## Complement component receptor 1-like protein (Cr1l), Rattus norvegicus

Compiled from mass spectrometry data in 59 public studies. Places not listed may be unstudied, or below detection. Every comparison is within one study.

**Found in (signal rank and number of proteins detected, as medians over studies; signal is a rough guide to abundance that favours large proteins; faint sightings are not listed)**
blood  no. 130 of 1400 (1 study)
cultured neuronal cells  no. 550 of 6300 (1 study)
biotube graft  no. 300 of 1600 (1 study)
glomerulus  no. 860 of 6200 (1 study)
submandibular gland  no. 770 of 4700 (1 study)
lung  no. 880 of 5100 (3 studies, 850 to 3000)
prostate  no. 870 of 3900 (1 study)
Sertoli cells  no. 970 of 4400 (1 study)
NR8383 cells  no. 1200 of 6000 (1 study)
thymus  no. 940 of 3800 (1 study)
spleen  no. 910 of 2600 (1 study)
astrocytes  no. 1100 of 3700 (1 study)
primitive heart tube  no. 1600 of 7100 (1 study)
heart primordium  no. 1700 of 7200 (1 study)
atrial cardiomyocytes  no. 1400 of 4400 (1 study)
colon  no. 910 of 1800 (1 study)
lateral septum  no. 1400 of 3800 (1 study)
R28 cells  no. 1500 of 4200 (1 study)
kidney  no. 1700 of 5100 (5 studies, 1400 to 3600)
INS-1 832/13 cells  no. 1400 of 3200 (1 study)
neurointermediate lobe of pituitary  no. 2200 of 7400 (2 studies, 2000 to 2300)
kidney tubules  no. 2000 of 5900 (1 study)
heart left ventricle  no. 1600 of 3300 (2 studies)
spinal cord  no. 2100 of 5500 (4 studies, 970 to 3000)
left atrium  no. 2100 of 5600 (1 study)
right atrium  no. 2200 of 5700 (1 study)
cardiomyocytes  no. 2200 of 5500 (1 study)
frontal cortex  no. 2300 of 5800 (2 studies, 2200 to 2400)
liver  no. 1900 of 3500 (6 studies, 1200 to 2600)
bone marrow mesenchymal stromal cells  no. 2700 of 7300 (1 study)
left ventricle  no. 2400 of 5400 (1 study)
trigeminal ganglion  no. 2300 of 4800 (1 study)
right ventricle  no. 2500 of 5300 (1 study)
brain  no. 2700 of 5700 (2 studies, 2000 to 3400)
medial amygdala  no. 2400 of 4500 (1 study)
cortical neurons  no. 2500 of 4700 (1 study)
PC12 cells  no. 2200 of 3600 (1 study)
INS-1E cells  no. 3800 of 10000 (1 study)
INS-1 cells  no. 2800 of 5000 (1 study)
heart  no. 2700 of 4500 (6 studies, 1900 to 2900)
hippocampus  no. 3500 of 6400 (4 studies, 1900 to 4500)
nucleus accumbens  no. 3500 of 5900 (2 studies, 2900 to 4000)
medial prefrontal cortex  no. 3100 of 4500 (1 study)

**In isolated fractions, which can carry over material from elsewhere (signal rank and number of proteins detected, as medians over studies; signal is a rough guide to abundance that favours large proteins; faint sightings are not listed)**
cultured neuronal cells, culture medium  no. 400 of 2900 (1 study)
L6 myoblasts, membranes  no. 840 of 6200 (1 study)
frontal cortex, synaptosomes  no. 1900 of 6700 (1 study)

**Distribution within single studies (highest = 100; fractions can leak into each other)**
lung 100, spleen 89, liver 48, kidney 45, down to brain 21
microvascular fragment spheroids 100, angiotumoroids 55, tumor cell spheroids 20
fractions of INS-1E cells: membranes 100, whole 77, nucleus 63, cytoplasm 6

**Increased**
angiotumoroid (tumor cells plus microvascular fragments) vs tumor cell spheroid [angiotumoroids of primary rat breast tumor cells co-cultured with adipose-derived microvascular fragments in low-attachment culture vs spheroids of primary rat breast tumor cells grown in low-attachment culture]: 2.6x (n=4)
Torin1 vs untreated, wild type [rat RCS chondrosarcoma cells]: 1.5x (n=4)

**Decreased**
angiotumoroid (tumor cells plus microvascular fragments) vs microvascular fragment spheroid [angiotumoroids of primary rat breast tumor cells co-cultured with adipose-derived microvascular fragments in low-attachment culture vs spheroids of rat adipose-derived microvascular fragments grown in low-attachment culture]: 1.8x (n=4)
3 days of differentiation vs undifferentiated myoblasts [membrane-enriched fraction of rat L6 myoblast cell line differentiated into myotubes]: 1.4x (n=3)
7-day myotubes vs undifferentiated myoblasts [membrane-enriched fraction of rat L6 myoblast cell line differentiated into myotubes]: 1.6x (n=3)

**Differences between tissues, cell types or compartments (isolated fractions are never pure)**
cytoplasm vs total lysate [Rattus norvegicus INS-1E cells]: 15x lower (n=3)
tubules vs glomeruli, after ex vivo perifusion [Rattus norvegicus]: 4x lower (n=3)
liver vs brain [Rattus norvegicus]: 2x higher (n=8, technical repeats)